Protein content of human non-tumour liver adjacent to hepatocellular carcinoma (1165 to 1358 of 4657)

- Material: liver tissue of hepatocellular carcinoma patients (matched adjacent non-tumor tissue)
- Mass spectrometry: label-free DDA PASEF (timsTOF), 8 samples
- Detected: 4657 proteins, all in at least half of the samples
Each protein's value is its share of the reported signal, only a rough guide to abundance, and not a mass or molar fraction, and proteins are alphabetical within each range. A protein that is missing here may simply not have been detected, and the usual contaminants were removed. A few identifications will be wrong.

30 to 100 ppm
gene_name,protein
ABCE1,ATP-binding cassette sub-family E member 1
ACOX3,Peroxisomal acyl-coenzyme A oxidase 3
ACSM5,"Acyl-coenzyme A synthetase ACSM5, mitochondrial"
AGPS,"Alkyldihydroxyacetonephosphate synthase, peroxisomal"
AGRN,Agrin
AIG1,Androgen-induced gene 1 protein
AIMP2,Aminoacyl tRNA synthase complex-interacting multifunctional protein 2
ALDH18A1,Delta-1-pyrroline-5-carboxylate synthase
AMT,"Aminomethyltransferase, mitochondrial"
ANK1,Ankyrin-1
AP1M1,AP-1 complex subunit mu-1
APOA2,Apolipoprotein A-II
APOC1,Apolipoprotein C-I
APOD,Apolipoprotein D
APOL2,Apolipoprotein L2
ARF5,ADP-ribosylation factor 5
ARPC5,Actin-related protein 2/3 complex subunit 5
ARSL,Arylsulfatase L
ATP5MF,"ATP synthase F(0) complex subunit f, mitochondrial"
BGN,Biglycan
C1R,Complement C1r subcomponent
C7,Complement component C7
CAMK2D,Calcium/calmodulin-dependent protein kinase type II subunit delta
CAPNS1,Calpain small subunit 1
CARS1,"Cysteine--tRNA ligase, cytoplasmic"
CAST,Calpastatin
CCAR2,Cell cycle and apoptosis regulator protein 2
CD99,CD99 antigen
CDC34,Ubiquitin-conjugating enzyme E2 R1
CERS2,Ceramide synthase 2
CISD2,CDGSH iron-sulfur domain-containing protein 2
CLUH,Clustered mitochondria protein homolog
CMAS,N-acylneuraminate cytidylyltransferase
COASY,Bifunctional coenzyme A synthase
COPE,Coatomer subunit epsilon
COQ5,"2-methoxy-6-polyprenyl-1,4-benzoquinol methylase, mitochondrial"
COQ9,"Ubiquinone biosynthesis protein COQ9, mitochondrial"
COTL1,Coactosin-like protein
COX6B1,Cytochrome c oxidase subunit 6B1
CTSC,Dipeptidyl peptidase 1
CTSS,Cathepsin S
CYFIP1,Cytoplasmic FMR1-interacting protein 1
DDAH2,Putative hydrolase DDAH2
DDX3X,ATP-dependent RNA helicase DDX3X
DIABLO,Diablo IAP-binding mitochondrial protein
DNAJA1,DnaJ homolog subfamily A member 1
DNAJB11,DnaJ homolog subfamily B member 11
DNM2,Dynamin-2
DPYSL3,Dihydropyrimidinase-related protein 3
EFEMP1,EGF-containing fibulin-like extracellular matrix protein 1
EHD2,EH domain-containing protein 2
EIF2S2,Eukaryotic translation initiation factor 2 subunit 2
EIF3E,Eukaryotic translation initiation factor 3 subunit E
EIF3F,Eukaryotic translation initiation factor 3 subunit F
EIF3M,Eukaryotic translation initiation factor 3 subunit M
EIF5,Eukaryotic translation initiation factor 5
ELOC,Elongin-C
EPB41L2,Band 4.1-like protein 2
ERLIN1,Erlin-1
F11R,Junctional adhesion molecule A
F9,Coagulation factor IX
FERMT3,Fermitin family homolog 3
FGGY,FGGY carbohydrate kinase domain-containing protein
FLII,Protein flightless-1 homolog
FLOT2,Flotillin-2
FTO,Alpha-ketoglutarate-dependent dioxygenase FTO
FUBP1,Far upstream element-binding protein 1
GARS1,Glycine--tRNA ligase
GFM1,"Elongation factor G, mitochondrial"
GGCX,Vitamin K-dependent gamma-carboxylase
GMPPA,Mannose-1-phosphate guanylyltransferase regulatory subunit alpha
GNAS,Guanine nucleotide-binding protein G(s) subunit alpha isoforms XLas
GNG12,Guanine nucleotide-binding protein G(I)/G(S)/G(O) subunit gamma-12
GNG2,Guanine nucleotide-binding protein G(I)/G(S)/G(O) subunit gamma-2
GPHN,Gephyrin
GPX4,Phospholipid hydroperoxide glutathione peroxidase GPX4
GRPEL1,"GrpE protein homolog 1, mitochondrial"
HEXA,Beta-hexosaminidase subunit alpha
HNRNPF,Heterogeneous nuclear ribonucleoprotein F
HNRNPUL2,Heterogeneous nuclear ribonucleoprotein U-like protein 2
HOGA1,"4-hydroxy-2-oxoglutarate aldolase, mitochondrial"
HOOK3,Protein Hook homolog 3
HSP90AB2P,Putative heat shock protein HSP 90-beta 2
HTATIP2,Protein HTATIP2
IMPDH2,Inosine-5'-monophosphate dehydrogenase 2
ITGB2,Integrin beta-2
KCTD12,BTB/POZ domain-containing protein KCTD12
KIF5B,Kinesin-1 heavy chain
LARS1,"Leucine--tRNA ligase, cytoplasmic"
LIMS1,LIM and senescent cell antigen-like-containing domain protein 1
LPCAT3,Lysophospholipid acyltransferase 5
LRBA,Lipopolysaccharide-responsive and beige-like anchor protein
LRRC47,Leucine-rich repeat-containing protein 47
LYZ,Lysozyme C
MACROH2A1,Core histone macro-H2A.1
MAT2A,S-adenosylmethionine synthase isoform type-2
MGLL,Monoglyceride lipase
MKLN1,Muskelin
MT-ATP8,ATP synthase F(0) complex subunit 8
MTAP,S-methyl-5'-thioadenosine phosphorylase
MTDH,Protein LYRIC
MTHFS,5-formyltetrahydrofolate cyclo-ligase
MTPN,Myotrophin
MVK,Mevalonate kinase
MYH14,Myosin-14
MYO18A,Unconventional myosin-XVIIIa
NAA35,"N-alpha-acetyltransferase 35, NatC auxiliary subunit"
NACA,"Nascent polypeptide-associated complex subunit alpha, muscle-specific form"
NAT8,N-acetyltransferase 8
NDUFA8,NADH dehydrogenase [ubiquinone] 1 alpha subcomplex subunit 8
NDUFB10,NADH dehydrogenase [ubiquinone] 1 beta subcomplex subunit 10
NDUFB9,NADH dehydrogenase [ubiquinone] 1 beta subcomplex subunit 9
NHERF2,Na(+)/H(+) exchange regulatory cofactor NHE-RF2
NPC2,NPC intracellular cholesterol transporter 2
NSFL1C,NSFL1 cofactor p47
NT5DC1,5'-nucleotidase domain-containing protein 1
NUTF2,Nuclear transport factor 2
OAS2,2'-5'-oligoadenylate synthase 2
PAFAH1B1,Platelet-activating factor acetylhydrolase IB subunit beta
PAK2,Serine/threonine-protein kinase PAK 2
PARVA,Alpha-parvin
PCID2,PCI domain-containing protein 2
PDXK,Pyridoxal kinase
PGAM5,"Serine/threonine-protein phosphatase PGAM5, mitochondrial"
PHKA2,"Phosphorylase b kinase regulatory subunit alpha, liver isoform"
PHYHD1,Phytanoyl-CoA dioxygenase domain-containing protein 1
PMPCA,Mitochondrial-processing peptidase subunit alpha
POFUT1,GDP-fucose protein O-fucosyltransferase 1
PPIF,"Peptidyl-prolyl cis-trans isomerase F, mitochondrial"
PPM1A,Protein phosphatase 1A
PPP2CB,Serine/threonine-protein phosphatase 2A catalytic subunit beta isoform
PPT1,Palmitoyl-protein thioesterase 1
PRKAG1,5'-AMP-activated protein kinase subunit gamma-1
PRODH2,Hydroxyproline dehydrogenase
PSAP,Prosaposin
PSMB10,Proteasome subunit beta type-10
PSMB3,Proteasome subunit beta type-3
PSMD4,26S proteasome non-ATPase regulatory subunit 4
PSMD7,26S proteasome non-ATPase regulatory subunit 7
PTGR2,Prostaglandin reductase 2
PTPA,Serine/threonine-protein phosphatase 2A activator
PTPRC,Receptor-type tyrosine-protein phosphatase C
PXMP2,Peroxisomal membrane protein 2
RAB10,Ras-related protein Rab-10
RAP1A,Ras-related protein Rap-1A
RBMX,"RNA-binding motif protein, X chromosome"
RER1,Protein RER1
RETSAT,"All-trans-retinol 13,14-reductase"
RHOG,Rho-related GTP-binding protein RhoG
RPL19,Large ribosomal subunit protein eL19
RPL27,Large ribosomal subunit protein eL27
RPS24,Small ribosomal subunit protein eS24
RUVBL1,RuvB-like 1
RUVBL2,RuvB-like 2
S100A10,Protein S100-A10
S100A4,Protein S100-A4
SARS2,"Serine--tRNA ligase, mitochondrial"
SCFD1,Sec1 family domain-containing protein 1
SCRN2,Secernin-2
SEC24D,Protein transport protein Sec24D
SF3A1,Splicing factor 3A subunit 1
SHPK,Sedoheptulokinase
SHTN1,Shootin-1
SLC25A4,ADP/ATP translocase 1
SLC37A4,Glucose-6-phosphate exchanger SLC37A4
SNRPD3,Small nuclear ribonucleoprotein Sm D3
SORBS2,Sorbin and SH3 domain-containing protein 2
SPCS2,Signal peptidase complex subunit 2
SRPRA,Signal recognition particle receptor subunit alpha
SRSF7,Serine/arginine-rich splicing factor 7
SSR1,Translocon-associated protein subunit alpha
STARD10,START domain-containing protein 10
STT3B,Dolichyl-diphosphooligosaccharide--protein glycosyltransferase subunit STT3B
SUB1,Activated RNA polymerase II transcriptional coactivator p15
SUCLA2,"Succinate--CoA ligase [ADP-forming] subunit beta, mitochondrial"
SUMF2,Inactive C-alpha-formylglycine-generating enzyme 2
THNSL1,Threonine synthase-like 1
THOP1,Thimet oligopeptidase
TMED5,Transmembrane emp24 domain-containing protein 5
TMPO,"Lamina-associated polypeptide 2, isoform alpha"
TNPO1,Transportin-1
TNRC18,Trinucleotide repeat-containing gene 18 protein
TPSAB1,Tryptase alpha/beta-1
TXNL1,Thioredoxin-like protein 1
UAP1,UDP-N-acetylhexosamine pyrophosphorylase
UBE2L3,Ubiquitin-conjugating enzyme E2 L3
UCHL3,Ubiquitin carboxyl-terminal hydrolase isozyme L3
UQCR10,Cytochrome b-c1 complex subunit 9
UTRN,Utrophin
VAPB,Vesicle-associated membrane protein-associated protein B/C
VPS26A,Vacuolar protein sorting-associated protein 26A
VPS29,Vacuolar protein sorting-associated protein 29
YARS2,"Tyrosine--tRNA ligase, mitochondrial"
ZW10,Centromere/kinetochore protein zw10 homolog